Protein content of mitoribosome-enriched pellets from mitochondria of YBEY knockout human HEK293T-REx cells (rows 1–193 of 579)

YBEY is a conserved endoribonuclease family protein that localizes to mitochondria in human cells. Unlike bacterial YbeY, which is thought to process the 3′ end of 16S rRNA, human YBEY loss caused no apparent rRNA processing defect; instead it impaired a later step in the assembly of the small subunit of the mitochondrial ribosome. CRISPR knockout clones of HEK293T-REx cells lacking YBEY are respiration-deficient and were grown with added pyruvate and uridine. Mitochondria were purified on a sucrose step gradient, lysed in Triton X-100, and ribosomal particles were pelleted through a sucrose cushion before spectral-count proteomics.

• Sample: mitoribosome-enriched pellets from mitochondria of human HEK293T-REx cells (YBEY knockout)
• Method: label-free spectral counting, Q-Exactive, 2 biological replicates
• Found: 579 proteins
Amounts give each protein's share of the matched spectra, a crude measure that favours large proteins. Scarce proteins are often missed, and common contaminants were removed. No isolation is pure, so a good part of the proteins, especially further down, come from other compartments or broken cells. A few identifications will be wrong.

Rank,Gene name,Abundance (ppm),Seen in,Annotated in
1,MRPL28,15000,2/2,mitochondrion
2,MRPL37,15000,2/2,mitochondrion
3,HSPD1,14000,2/2,mitochondrion
4,MRPL15,13000,2/2,mitochondrion
5,DLAT,12000,2/2,mitochondrion
6,DAP3,12000,2/2,mitochondrion
7,MRPL24,12000,2/2,mitochondrion
8,PTCD3,12000,2/2,mitochondrion
9,MRPS30,11000,2/2,mitochondrion
10,ATP5F1B,11000,2/2,mitochondrion
11,OGDH,11000,2/2,mitochondrion and nucleus
12,MRPL19,10000,2/2,mitochondrion
13,MRPS22,10000,2/2,mitochondrion
14,MRPL4,10000,2/2,mitochondrion
15,MRPL38,10000,2/2,mitochondrion
16,MRPL44,10000,2/2,mitochondrion
17,ATP5F1A,10000,2/2,mitochondrion and cell membrane
18,MRPL39,9700,2/2,mitochondrion
19,MRPL50,9600,2/2,mitochondrion
20,MRPL13,9300,2/2,mitochondrion
21,HSPA9,9300,2/2,mitochondrion and nucleus
22,SLC25A5,8700,2/2,mitochondrion and membrane
23,MRPL22,8400,2/2,
24,MRPS27,8200,2/2,cytoplasm and mitochondrion
25,MRPL11,7800,2/2,mitochondrion
26,MRPS5,7600,2/2,mitochondrion
27,MRPL45,7300,2/2,
28,LRPPRC,7200,2/2,mitochondrion and nucleus
29,MRPS18B,7100,2/2,mitochondrion
30,MRPS35,6900,2/2,mitochondrion
31,MRPL49,6900,2/2,mitochondrion
32,MRPL21,6800,2/2,mitochondrion
33,MRPS9,6700,2/2,mitochondrion
34,MRPL17,6700,2/2,mitochondrion
35,MRPS7,6600,2/2,
36,MRPS34,6500,2/2,
37,MRPL9,6500,2/2,mitochondrion
38,PHB2,6500,2/2,mitochondrion and cytoplasm
39,GADD45GIP1,6500,2/2,mitochondrion and nucleus
40,MRPS31,6300,2/2,mitochondrion
41,MRPS25,6200,2/2,mitochondrion
42,VDAC1,6200,2/2,mitochondrion and cell membrane
43,PHB1,6100,2/2,mitochondrion and nucleus
44,MRPL40,6100,2/2,mitochondrion
45,PDHB,6100,2/2,mitochondrion
46,MDH2,6000,2/2,mitochondrion
47,B4DLN1,6000,2/2,
48,MRPS23,6000,2/2,mitochondrion
49,MRPL46,5900,2/2,mitochondrion
50,MRPL16,5700,2/2,mitochondrion
51,DLST,5700,2/2,mitochondrion and nucleus
52,MRPL1,5700,2/2,mitochondrion
53,HADHA,5600,2/2,mitochondrion
54,MRPL47,5300,2/2,mitochondrion
55,TUFM,5300,2/2,mitochondrion
56,MRPL27,5200,2/2,mitochondrion
57,MRPS18A,5200,2/2,mitochondrion
58,MRPL55,5100,2/2,mitochondrion
59,MRPL58,5100,2/2,mitochondrion
60,RPL4,4900,2/2,cytoplasm
61,TUBB,4800,2/2,cytoplasm and cytoskeleton
62,VDAC2,4800,2/2,mitochondrion and membrane
63,ATAD3A,4600,2/2,mitochondrion
64,MRPS28,4600,2/2,mitochondrion
65,MRPL3,4500,2/2,
66,MRPL43,4400,2/2,mitochondrion
67,MRPL10,4300,2/2,mitochondrion
68,MRPL48,4300,2/2,mitochondrion
69,SHMT2,4200,2/2,mitochondrion and cytoplasm
70,PDHA1,4200,2/2,mitochondrion
71,MRPS26,4100,2/2,mitochondrion
72,STOML2,4100,2/2,cell membrane and mitochondrion
73,MRPL2,4000,2/2,mitochondrion
74,SSBP1,3900,2/2,mitochondrion
75,EEF1A1,3900,2/2,cytoplasm and nucleus
76,RPL18,3900,2/2,
77,HSP90AB1,3900,2/2,cytoplasm and melanosome
78,HSPA8,3900,2/2,cytoplasm and melanosome
79,MRPL53,3800,2/2,mitochondrion
80,MRPL41,3800,2/2,mitochondrion
81,DLD,3800,2/2,mitochondrion and nucleus
82,RPL15,3700,2/2,cytoplasm
83,HSPA5,3600,2/2,endoplasmic reticulum and melanosome
84,MRPS24,3500,2/2,mitochondrion
85,PGAM5,3500,2/2,mitochondrion
86,RPLP0,3400,2/2,nucleus and cytoplasm
87,HSPE1,3400,2/2,mitochondrion
88,MRPL14,3400,2/2,mitochondrion
89,ALDH18A1,3400,2/2,mitochondrion
90,MRPS2,3400,2/2,mitochondrion
91,TRAP1,3300,2/2,mitochondrion
92,HADHB,3300,2/2,mitochondrion and endoplasmic reticulum
93,FASN,3300,2/2,cytoplasm and melanosome
94,SDHA,3300,2/2,mitochondrion
95,OAT,3300,2/2,mitochondrion
96,MRPL20,3200,2/2,mitochondrion
97,TUBA1C,3200,1/2,
98,RPLP2,3100,2/2,
99,IMMT,3100,2/2,mitochondrion
100,MRPS11,3000,2/2,mitochondrion
101,MRPL18,3000,2/2,mitochondrion
102,PRDX3,2900,2/2,mitochondrion and cytoplasm
103,MRPL23,2900,2/2,mitochondrion
104,HK1,2900,2/2,mitochondrion and cytoplasm
105,RPL7A,2800,2/2,cytoplasm
106,RPL3,2800,2/2,nucleus and nucleolus
107,HSP90B1,2700,2/2,endoplasmic reticulum and sarcoplasmic reticulum lumen
108,C1QBP,2700,2/2,mitochondrion and nucleus
109,MRPS14,2700,2/2,mitochondrion
110,PDHX,2700,2/2,mitochondrion
111,MRPS15,2600,2/2,mitochondrion
112,HSD17B10,2600,2/2,mitochondrion
113,MRPS6,2600,2/2,mitochondrion
114,MALSU1,2600,2/2,mitochondrion
115,SLC25A3,2500,2/2,mitochondrion
116,AIFM1,2500,2/2,mitochondrion and cytoplasm
117,RPL7,2500,2/2,cytoplasm
118,SFXN1,2500,2/2,mitochondrion
119,ATP5MF-PTCD1,2400,2/2,
120,MRPS10,2400,2/2,mitochondrion
121,TUBA1B,2300,2/2,cytoplasm and cytoskeleton
122,MRPS12,2300,2/2,mitochondrion
123,RPL27,2300,2/2,cytoplasm and cytosol
124,ETFB,2300,2/2,mitochondrion
125,CS,2300,2/2,mitochondrion
126,ACADVL,2300,2/2,mitochondrion
127,IRS4,2100,2/2,cell membrane
128,KGD4,2100,2/2,mitochondrion
129,MRPL32,2000,2/2,mitochondrion
130,ETFA,2000,2/2,mitochondrion
131,RPL8,1900,2/2,cytoplasm
132,MRPL42,1900,2/2,
133,RPL9,1900,2/2,cytoplasm
134,RPL12,1900,2/2,cytoplasm
135,MRPL34,1900,2/2,
136,NIPSNAP1,1900,2/2,mitochondrion
137,CKAP4,1900,1/2,endoplasmic reticulum and cell membrane
138,EIF4A1,1900,2/2,cytoplasm and perinuclear region
139,DHX30,1900,2/2,cytoplasm and mitochondrion
140,VDAC3,1900,2/2,mitochondrion and membrane
141,HSPA1B,1800,2/2,
142,ERAL1,1800,2/2,mitochondrion
143,PDK3,1800,2/2,mitochondrion
144,ATP5PO,1800,2/2,mitochondrion
145,MRPS21,1800,2/2,mitochondrion
146,ACO2,1800,2/2,
147,RPL30,1800,2/2,cytoplasm
148,RPL14,1700,2/2,cytoplasm
149,RPL5,1700,2/2,cytoplasm and nucleus
150,TIMM50,1700,2/2,mitochondrion and nucleus
151,HNRNPK,1600,2/2,cytoplasm and nucleus
152,VIM,1600,2/2,cytoplasm and cytoskeleton
153,RPL13A,1600,2/2,
154,MRPS18C,1600,2/2,mitochondrion
155,ECHS1,1600,2/2,mitochondrion
156,PITRM1,1600,2/2,mitochondrion
157,PDIA3,1600,2/2,endoplasmic reticulum and melanosome
158,RPL11,1600,2/2,nucleus and nucleolus
159,MRPS16,1600,2/2,mitochondrion
160,MRPS33,1500,2/2,mitochondrion
161,ATP5ME,1500,2/2,mitochondrion
162,GPD2,1500,1/2,mitochondrion
163,KRT8,1500,2/2,cytoplasm and nucleus
164,GLUD1,1500,2/2,mitochondrion and endoplasmic reticulum
165,MRPL51,1500,2/2,mitochondrion
166,RPL10,1500,2/2,
167,CANX,1500,2/2,endoplasmic reticulum and mitochondrion
168,ACAT1,1500,2/2,mitochondrion
169,RPL13,1500,2/2,cytoplasm
170,RPLP1,1400,2/2,
171,EMD,1400,2/2,nucleus
172,H4C1,1400,2/2,nucleus and chromosome
173,MRPL52,1400,2/2,mitochondrion
174,GOT2,1400,1/2,mitochondrion and cell membrane
175,LETM1,1400,2/2,mitochondrion
176,SLC25A4,1400,2/2,mitochondrion and membrane
177,RPL10A,1400,2/2,cytoplasm
178,HSP90AA1,1300,2/2,nucleus and cytoplasm
179,RPS3A,1300,2/2,cytoplasm and nucleus
180,ACAA2,1300,2/2,mitochondrion
181,NNT,1300,1/2,mitochondrion
182,ATP1A1,1300,2/2,cell membrane and basolateral cell membrane
183,SLC25A1,1300,2/2,mitochondrion
184,RPL27A,1300,2/2,cytoplasm
185,ECH1,1300,2/2,mitochondrion and peroxisome
186,RPL18A,1300,2/2,cytoplasm
187,PABPC1,1300,2/2,cytoplasm and stress granule
188,RPS8,1300,2/2,cytoplasm and membrane
189,CYB5R3,1300,2/2,endoplasmic reticulum and mitochondrion
190,MRPL54,1300,2/2,mitochondrion
191,IARS2,1300,1/2,mitochondrion
192,ATP2A2,1300,1/2,endoplasmic reticulum and sarcoplasmic reticulum membrane
193,EEF2,1300,2/2,cytoplasm and nucleus

Values are each protein's share of the total spectral counts in the sample, not absolute amounts. Proteins of both the large and small mitoribosomal subunits fill most of the top positions, with small-subunit proteins such as mS29 (DAP3), mS39 (PTCD3) and mS22 among them. Abundant mitochondrial proteins also sediment with the particles, including the HSPD1 chaperonin, ATP synthase subunits and components of the pyruvate and 2-oxoglutarate dehydrogenase complexes, so this is an enriched rather than a pure ribosome preparation. The knockout samples come from independently derived clones.